## Rattus norvegicus Thioredoxin domain-containing protein 9 (Txndc9) [Q8K581]

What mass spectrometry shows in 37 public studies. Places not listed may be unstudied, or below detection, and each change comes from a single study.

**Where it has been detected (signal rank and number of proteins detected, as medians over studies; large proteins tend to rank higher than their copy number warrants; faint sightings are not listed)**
* oligodendrocyte precursor cells	rank 1100 of 3400 (1 study)
* INS-1 832/13 cells	rank 1500 of 3200 (1 study)
* spleen	rank 1500 of 2600 (1 study)
* cardiac fibroblasts	rank 1600 of 2800 (1 study)
* brain	rank 1600 of 2800 (3 studies, 1600 to 1900)
* RCS cells	rank 1800 of 3400 (1 study)
* spermatids	rank 2000 of 4200 (1 study)
* testis	rank 1800 of 3000 (4 studies, 1600 to 3300)
* NR8383 cells	rank 2700 of 6000 (1 study)
* spermatocytes	rank 2300 of 4300 (1 study)
* cortical neurons	rank 2400 of 4700 (1 study)
* hippocampus	rank 3200 of 8000 (3 studies, 3000 to 3700)
* nucleus accumbens	rank 2900 of 5900 (2 studies, 2200 to 3600)
* INS-1E cells	rank 3800 of 10000 (1 study)
* trigeminal ganglion	rank 2700 of 4800 (1 study)
* lateral septum	rank 2400 of 3800 (1 study)
* frontal cortex	rank 2900 of 5800 (2 studies, 2900 to 3000)
* spinal cord	rank 2800 of 4900 (3 studies, 1600 to 3800)
* PC12 cells	rank 2500 of 3700 (2 studies, 2300 to 2700)
* cultured neuronal cells	rank 3300 of 6300 (1 study)
* kidney	rank 3700 of 7600 (2 studies, 3500 to 3900)
* neurointermediate lobe of pituitary	rank 3800 of 7400 (2 studies, 3000 to 4600)
* INS-1 cells	rank 3200 of 5000 (1 study)
* Sertoli cells	rank 3000 of 4400 (1 study)
* heart	rank 3600 of 5500 (2 studies, 3200 to 3900)
* bone marrow mesenchymal stromal cells	rank 4700 of 7300 (1 study)
* heart primordium	rank 4800 of 7200 (1 study)

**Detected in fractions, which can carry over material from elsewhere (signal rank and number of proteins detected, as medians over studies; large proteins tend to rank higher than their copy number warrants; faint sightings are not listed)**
* INS-1E cells, cytoplasm	rank 1900 of 6800 (1 study)

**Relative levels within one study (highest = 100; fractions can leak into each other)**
* fractions of INS-1E cells: cytoplasm 100, whole 34, nucleus 4, membranes 3

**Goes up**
* ATG5 knockout vs wild type [rat PC12 cells (total cell lysate)]: 2.1x (n=3)

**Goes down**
* thapsigargin 200 nM (16 h) vs untreated [rat INS-1E insulinoma cells]: 1.4x (n=2)
* thapsigargin 200 nM (24 h) vs untreated [rat INS-1E insulinoma cells]: 1.4x (n=2)
* Torin1 vs untreated, wild type [rat RCS chondrosarcoma cells]: 2x (n=4)
* Torin1 vs untreated, Fam134a knockout [rat RCS chondrosarcoma cells]: 1.7x (n=4)
* Torin1 vs untreated, Tex264 knockout [rat RCS chondrosarcoma cells]: 1.9x (n=4)

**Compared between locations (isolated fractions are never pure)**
* cytoplasm vs total lysate [Rattus norvegicus INS-1E cells]: 2.1x higher (n=3)
* membrane fraction vs total lysate [Rattus norvegicus INS-1E cells]: 12x lower (n=3)
* nucleus vs total lysate [Rattus norvegicus INS-1E cells]: 8.6x lower (n=3)